## Gallus gallus A0A1L1RPD3 HAUS augmin like complex subunit 8

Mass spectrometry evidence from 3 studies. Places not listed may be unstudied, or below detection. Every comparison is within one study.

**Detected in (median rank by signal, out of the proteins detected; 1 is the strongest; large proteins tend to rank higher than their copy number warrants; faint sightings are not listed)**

• bursa of Fabricius (Gallus gallus with Reticuloendotheliosis virus) | no. 2500 of 5600 (1 study)
• midbrain | no. 3000 of 5800 (1 study)
• chondrogenic micromass culture | no. 3600 of 5900 (1 study)